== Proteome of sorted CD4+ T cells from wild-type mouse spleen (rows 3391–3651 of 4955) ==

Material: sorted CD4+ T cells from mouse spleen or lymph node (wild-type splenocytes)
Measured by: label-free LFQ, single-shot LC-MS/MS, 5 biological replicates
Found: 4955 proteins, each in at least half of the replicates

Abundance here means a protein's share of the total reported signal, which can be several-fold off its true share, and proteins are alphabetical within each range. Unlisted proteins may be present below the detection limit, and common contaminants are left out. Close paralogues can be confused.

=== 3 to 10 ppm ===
Gene name	Accession	Description
1600014C10Rik	Q8WUR0	Protein C19orf12 homolog
A630001G21Rik	Q3UTB2	RIKEN cDNA A630001G21 gene
Aacs	Q9D2R0	Acetoacetyl-CoA synthetase
Abhd12	Q99LR1	Lysophosphatidylserine lipase ABHD12
Acot11	Q8VHQ9	Acyl-coenzyme A thioesterase 11
Adap1	E9PY16	ArfGAP with dual PH domains 1
Adar	Q99MU3	Double-stranded RNA-specific adenosine deaminase
Adprm	Q99KS6	Manganese-dependent ADP-ribose/CDP-alcohol diphosphatase
Agpat3	Q9D517	1-acyl-sn-glycerol-3-phosphate acyltransferase gamma
Aldh7a1	Q9DBF1	Alpha-aminoadipic semialdehyde dehydrogenase
Alg5	Q9DB25	Dolichyl-phosphate beta-glucosyltransferase
Anapc2	Q8BZQ7	Anaphase-promoting complex subunit 2
Ano6	Q6P9J9	Anoctamin-6
Ap1s1	P61967	AP-1 complex subunit sigma-1A
Ap3s1	Q9DCR2	AP-3 complex subunit sigma-1
Arfrp1	Q8BXL7	ADP-ribosylation factor-related protein 1
Arid1b	E9Q4N7	AT-rich interactive domain-containing protein 1B
Arid4b	A2CG63	AT-rich interactive domain-containing protein 4B
Arih2	Q9Z1K6	E3 ubiquitin-protein ligase ARIH2
Arl2	Q9D0J4	ADP-ribosylation factor-like protein 2
Ascc1	Q9D8Z1	Activating signal cointegrator 1 complex subunit 1
Atg16l1	Q8C0J2	Autophagy-related protein 16-1
Bbc3	Q99ML1	Bcl-2-binding component 3
Brd9	Q3UQU0	Bromodomain-containing protein 9
Cab39l	Q9DB16	Calcium-binding protein 39-like
Cand2	Q6ZQ73	Cullin-associated NEDD8-dissociated protein 2
Carnmt1	Q80UY1	Carnosine N-methyltransferase
Casp7	P97864	Caspase-7
Cbr4	Q91VT4	3-oxoacyl-[acyl-carrier-protein] reductase
Ccdc127	Q3TC33	Coiled-coil domain-containing protein 127
Ccdc9	Q8VC31	Coiled-coil domain-containing protein 9
Ccnt1	Q9QWV9	Cyclin-T1
Cd74	P04441	H-2 class II histocompatibility antigen gamma chain
Chchd4	Q8VEA4	Mitochondrial intermembrane space import and assembly protein 40
Cic	Q924A2	Protein capicua homolog
Clpx	Q9JHS4	ATP-dependent clpX-like chaperone, mitochondrial
Cnn3	Q9DAW9	Calponin-3
Coa7	Q921H9	Cytochrome c oxidase assembly factor 7
Cog3	Q8CI04	Conserved oligomeric Golgi complex subunit 3
Commd7	Q8BG94	COMM domain-containing protein 7
Crip2	Q9DCT8	Cysteine-rich protein 2
Ctsh	P49935	Pro-cathepsin H
Cul4a	Q3TCH7	Cullin-4A
Custos	Q3UY34	Protein CUSTOS
Cuta	Q9CQ89	Protein CutA
Cyba	Q61462	Cytochrome b-245 light chain
Dapl1	Q9D757	Death-associated protein-like 1
Ddx50	Q99MJ9	ATP-dependent RNA helicase DDX50
Ddx51	Q6P9R1	ATP-dependent RNA helicase DDX51
Ddx55	Q6ZPL9	ATP-dependent RNA helicase DDX55
Dennd10	Q9D8N2	DENN domain-containing protein 10
Dennd1c	Q8CFK6	DENN domain-containing protein 1C
Dhx29	Q6PGC1	ATP-dependent RNA helicase DHX29
Dhx36	Q8VHK9	ATP-dependent DNA/RNA helicase DHX36
Dnaja4	Q9JMC3	DnaJ homolog subfamily A member 4
Dnajc24	Q91ZF0	DnaJ homolog subfamily C member 24
Dph7	Q9CYU6	Diphthine methyltransferase
Dtd2	Q8BHA3	D-aminoacyl-tRNA deacylase 2
Dynlt3	P56387	Dynein light chain Tctex-type 3
Dyrk1a	Q61214	Dual specificity tyrosine-phosphorylation-regulated kinase 1A
Ears2	Q9CXJ1	Nondiscriminating glutamyl-tRNA synthetase EARS2, mitochondrial
Eef1akmt1	Q9CY45	EEF1A lysine methyltransferase 1
Eef1akmt2	Q9D853	EEF1A lysine methyltransferase 2
Ehd4	Q9EQP2	EH domain-containing protein 4
Eif1ad	Q3THJ3	Probable RNA-binding protein EIF1AD
Eif2d	Q61211	Eukaryotic translation initiation factor 2D
Eif4e2	Q8BMB3	Eukaryotic translation initiation factor 4E type 2
Elf2	Q9JHC9	ETS-related transcription factor Elf-2
Elmo2	Q8BHL5	Engulfment and cell motility protein 2
Emc1	Q8C7X2	ER membrane protein complex subunit 1
Engase	Q8BX80	Cytosolic endo-beta-N-acetylglucosaminidase
Ensa	P60840	Alpha-endosulfine
Ercc2	O08811	General transcription and DNA repair factor IIH helicase subunit XPD
Fhip2a	Q8CDM8	FHF complex subunit HOOK interacting protein 2A
Fhod1	Q6P9Q4	FH1/FH2 domain-containing protein 1
Flot2	Q60634	Flotillin-2
Fn3krp	Q8K274	Ketosamine-3-kinase
Fntb	D3YWJ4	Protein farnesyltransferase subunit beta
Foxo1	Q9R1E0	Forkhead box protein O1
Fsd1l	Q8BYN5	FSD1-like protein
Fxr2	Q9WVR4	RNA-binding protein FXR2
Gaa	P70699	Lysosomal alpha-glucosidase
Galns	Q571E4	N-acetylgalactosamine-6-sulfatase
Gfm2	Q8R2Q4	Ribosome-releasing factor 2, mitochondrial
Ggact	Q923B0	Gamma-glutamylaminecyclotransferase
Gigyf2	Q6Y7W8	GRB10-interacting GYF protein 2
Gimap6	Q8K349	GTPase IMAP family member 6
Gipc1	Q9Z0G0	PDZ domain-containing protein GIPC1
Gtf2e1	Q9D0D5	General transcription factor IIE subunit 1
Gtf3c1	Q8K284	General transcription factor 3C polypeptide 1
H2-T23	P06339	H-2 class I histocompatibility antigen, D-37 alpha chain
Haus3	Q8QZX2	HAUS augmin-like complex subunit 3
Heatr3	Q8BQM4	HEAT repeat-containing protein 3
Helz2	E9QAM5	3'-5' exoribonuclease HELZ2
Hm13	Q9D8V0	Signal peptide peptidase
Iba57	Q8CAK1	Iron-sulfur cluster assembly factor IBA57, mitochondrial
Icam2	P35330	Intercellular adhesion molecule 2
Ifih1	Q8R5F7	Interferon-induced helicase C domain-containing protein 1
Igf2r	Q07113	Cation-independent mannose-6-phosphate receptor
Igkv9-124	A0A075B5K2	Immunoglobulin kappa chain variable 9-124
Ikbke	Q9R0T8	Inhibitor of nuclear factor kappa-B kinase subunit epsilon
Irf2	P23906	Interferon regulatory factor 2
Isoc2b	Q9DCC7	Isochorismatase domain-containing protein 2B
Itgb6	Q9Z0T9	Integrin beta-6
Itm2b	O89051	Integral membrane protein 2B
Itpkb	B2RXC2	Kinase
Jade2	Q6ZQF7	E3 ubiquitin-protein ligase Jade-2
Kcmf1	Q80UY2	E3 ubiquitin-protein ligase KCMF1
Keap1	Q9Z2X8	Kelch-like ECH-associated protein 1
Kif21b	Q9QXL1	Kinesin-like protein KIF21B
Klc4	Q9DBS5	Kinesin light chain 4
Klhdc4	Q921I2	Kelch domain-containing protein 4
Kntc1	Q8C3Y4	Kinetochore-associated protein 1
Kti12	Q9D1R2	Protein KTI12 homolog
Kxd1	E9Q4P0	KxDL motif-containing protein 1
Kyat1	Q8BTY1	Kynurenine--oxoglutarate transaminase 1
Lamtor4	Q8CF66	Ragulator complex protein LAMTOR4
Lgalsl	Q8VED9	Galectin-related protein
Lrrc8c	Q8R502	Volume-regulated anion channel subunit LRRC8C
Lyar	Q08288	Cell growth-regulating nucleolar protein
Maea	Q4VC33	E3 ubiquitin-protein transferase MAEA
Man1a1	P45700	Mannosyl-oligosaccharide 1,2-alpha-mannosidase IA
Map2k6	P70236	Dual specificity mitogen-activated protein kinase kinase 6
Marcksl1	P28667	MARCKS-related protein
Mbd3	Q9Z2D8	Methyl-CpG-binding domain protein 3
Mcl1	P97287	Induced myeloid leukemia cell differentiation protein Mcl-1 homolog
Med24	Q99K74	Mediator of RNA polymerase II transcription subunit 24
Med25	Q8VCB2	Mediator of RNA polymerase II transcription subunit 25
Med8	Q9D7W5	Mediator of RNA polymerase II transcription subunit 8
Mff	Q6PCP5	Mitochondrial fission factor
Mfn1	Q811U4	Mitofusin-1
Mios	Q8VE19	GATOR2 complex protein MIOS
Mlh1	Q9JK91	DNA mismatch repair protein Mlh1
Mob2	Q8VI63	MOB kinase activator 2
Mrpl14	Q9D1I6	Large ribosomal subunit protein uL14m
Mrpl3	Q99N95	Large ribosomal subunit protein uL3m
Mrpl43	Q99N89	Large ribosomal subunit protein mL43
Mrpl53	Q9D1H8	Large ribosomal subunit protein mL53
Mrps11	Q9DCA2	Small ribosomal subunit protein uS11m
Mrps18b	Q99N84	Small ribosomal subunit protein mS40
Mrps35	Q8BJZ4	Small ribosomal subunit protein mS35
Mrps7	Q80X85	Small ribosomal subunit protein uS7m
Mtx1	P47802	Metaxin-1
Nab1	Q61122	NGFI-A-binding protein 1
Nab2	Q61127	NGFI-A-binding protein 2
Nadk2	Q8C5H8	NAD kinase 2, mitochondrial
Nanp	Q9CPT3	N-acylneuraminate-9-phosphatase
Naprt	Q8CC86	Nicotinate phosphoribosyltransferase
Nat2	P50295	Arylamine N-acetyltransferase 2
Ncdn	Q9Z0E0	Neurochondrin
Ncoa2	Q61026	Nuclear receptor coactivator 2
Nelfe	P19426	Negative elongation factor E
Nfatc3	P97305	Nuclear factor of activated T-cells, cytoplasmic 3
Nfkbib	Q60778	NF-kappa-B inhibitor beta
Nktr	P30415	NK-tumor recognition protein
Nsmaf	O35242	Protein FAN
Ntaq1	Q80WB5	Protein N-terminal glutamine amidohydrolase
Oas3	Q8VI93	2'-5'-oligoadenylate synthase 3
Osbpl8	B9EJ86	Oxysterol-binding protein-related protein 8
Oxr1	Q4KMM3	Oxidation resistance protein 1
Pam16	Q9CQV1	Mitochondrial import inner membrane translocase subunit TIM16
Pank2	Q7M753	Pantothenate kinase 2, mitochondrial
Pank4	Q80YV4	4'-phosphopantetheine phosphatase
Pdrg1	P59048	p53 and DNA damage-regulated protein 1
Pex19	Q8VCI5	Peroxisomal biogenesis factor 19
Pex5	O09012	Peroxisomal targeting signal 1 receptor
Pgm2l1	Q8CAA7	Glucose 1,6-bisphosphate synthase
Phf23	Q8BSN5	PHD finger protein 23
Pi4kb	Q8BKC8	Phosphatidylinositol 4-kinase beta
Pigs	Q6PD26	GPI-anchor transamidase component PIGS
Plekhf2	Q91WB4	Pleckstrin homology domain-containing family F member 2
Pmfbp1	Q9WVQ0	Polyamine-modulated factor 1-binding protein 1
Pnisr	A2AJT4	Arginine/serine-rich protein PNISR
Pno1	Q9CPS7	RNA-binding protein PNO1
Polb	Q8K409	DNA polymerase beta
Ppcs	Q8VDG5	Phosphopantothenate--cysteine ligase
Ppfia1	B2RXW8	Ppfia1 protein
Ppox	P51175	Protoporphyrinogen oxidase
Ppp2r5e	Q61151	Serine/threonine-protein phosphatase 2A 56 kDa regulatory subunit epsilon isoform
Prim2	P33610	DNA primase large subunit
Prmt6	Q6NZB1	Protein arginine N-methyltransferase 6
Ptges2	Q8BWM0	Prostaglandin E synthase 2
Q8C5K5	Q8C5K5	Uncharacterized protein CXorf38 homolog
Q8VE95	Q8VE95	UPF0598 protein C8orf82 homolog
Qtrt1	Q9JMA2	Queuine tRNA-ribosyltransferase catalytic subunit 1
Rabggta	Q9JHK4	Geranylgeranyl transferase type-2 subunit alpha
Rasa1	E9PYG6	Ras GTPase-activating protein 1
Rbl2	Q64700	Retinoblastoma-like protein 2
Rdh13	Q8CEE7	Retinol dehydrogenase 13
Relb	Q04863	Transcription factor RelB
Rfc1	P35601	Replication factor C subunit 1
Rgs18	Q99PG4	Regulator of G-protein signaling 18
Rhof	Q8BYP3	Rho-related GTP-binding protein RhoF
rp9	P97762	Retinitis pigmentosa 9 protein homolog
Rps6ka4	Q9Z2B9	Ribosomal protein S6 kinase alpha-4
Rpusd2	Q149F1	Pseudouridylate synthase RPUSD2
Rsbn1l	D3Z0K6	Round spermatid basic protein 1-like
Scaf11	E9PZM7	SR-related CTD-associated factor 11
Scamp2	Q9ERN0	Secretory carrier-associated membrane protein 2
Sdf2	Q9DCT5	Stromal cell-derived factor 2
Selenbp1/Selenbp2	P17563	Methanethiol oxidase
Senp1	P59110	Sentrin-specific protease 1
Shoc2	O88520	Leucine-rich repeat protein SHOC-2
Sike1	Q9CPR7	Suppressor of IKBKE 1
Skic2	Q6NZR5	Superkiller complex protein 2
Smc1b	Q920F6	Structural maintenance of chromosomes protein 1B
Smc6	Q924W5	Structural maintenance of chromosomes protein 6
Sntb1	Q99L88	Beta-1-syntrophin
Sord	Q64442	Sorbitol dehydrogenase
Sp140l2	Q8C898	Sp140 nuclear body protein like 2
Spag9	Q58A65	C-Jun-amino-terminal kinase-interacting protein 4
Spart	Q8R1X6	Spartin
Sphk2	Q9JIA7	Sphingosine kinase 2
Srbd1	Q497V5	S1 RNA-binding domain-containing protein 1
Srgap2	Q91Z67	SLIT-ROBO Rho GTPase-activating protein 2
Stn1	Q8K2X3	CST complex subunit STN1
Strbp	Q91WM1	Spermatid perinuclear RNA-binding protein
Stx12	Q9ER00	Syntaxin-12
Stx7	O70439	Syntaxin-7
Susd2	Q9DBX3	Sushi domain-containing protein 2
Taf8	Q9EQH4	Transcription initiation factor TFIID subunit 8
Tasor	Q69ZR9	Protein TASOR
Tbce	Q8CIV8	Tubulin-specific chaperone E
Tcp11l2	Q8K1H7	T-complex protein 11-like protein 2
Terf2	O35144	Telomeric repeat-binding factor 2
Tex10	Q3URQ0	Testis-expressed protein 10
Tgfb1	P04202	Transforming growth factor beta-1 proprotein
Thada	A8C756	tRNA (32-2'-O)-methyltransferase regulator THADA
Timm10b	Q9WV96	Mitochondrial import inner membrane translocase subunit Tim10 B
Top3b	Q9Z321	DNA topoisomerase 3-beta-1
Tox4/Tox3	Q8BU11	TOX high mobility group box family member 4
Trappc2l	Q9JME7	Trafficking protein particle complex subunit 2-like protein
Trappc5	Q9CQA1	Trafficking protein particle complex subunit 5
Trappc6b	Q9D289	Trafficking protein particle complex subunit 6B
Trmt11	Q9CWH5	tRNA (guanine(10)-N(2))-methyltransferase TRMT11
Ttc4	Q8R3H9	Tetratricopeptide repeat protein 4
U2af1l4	Q8BGJ9	Splicing factor U2AF 26 kDa subunit
Ube2b	P63147	Ubiquitin-conjugating enzyme E2 B
Ubxn4	Q8VCH8	UBX domain-containing protein 4
Uckl1	Q91YL3	Uridine-cytidine kinase-like 1
Unc119	Q9Z2R6	Protein unc-119 homolog A
Upf2	A2AT37	Regulator of nonsense transcripts 2
Urb2	E9Q7L1	URB2 ribosome biogenesis 2 homolog (S. cerevisiae)
Urm1	Q9D2P4	Ubiquitin-related modifier 1
Usb1	Q91W78	U6 snRNA phosphodiesterase 1
Usf1	Q61069	Upstream stimulatory factor 1
Usp3	Q91W36	Ubiquitin carboxyl-terminal hydrolase 3
Usp8	Q80U87	Ubiquitin carboxyl-terminal hydrolase 8
Uvssa	Q9D479	UV-stimulated scaffold protein A
Vezf1	Q5SXC4	Vascular endothelial zinc finger 1
Vps26c	O35075	Vacuolar protein sorting-associated protein 26C
Vps33b	P59016	Vacuolar protein sorting-associated protein 33B
Vps72	Q62481	Vacuolar protein sorting-associated protein 72 homolog
Vti1b	O88384	Vesicle transport through interaction with t-SNAREs homolog 1B
Yipf5	Q9EQQ2	Protein YIPF5
Zfp384	D3YX49	Zinc finger protein 384
Zgpat	Q8VDM1	Zinc finger CCCH-type with G patch domain-containing protein
Zmat2	Q9CPW7	Zinc finger matrin-type protein 2
Znf280c	Q6P3Y5	Zinc finger protein 280C
Znf706	Q9D115	Zinc finger protein 706
Znf865	Q3U3I9	Zinc finger protein 865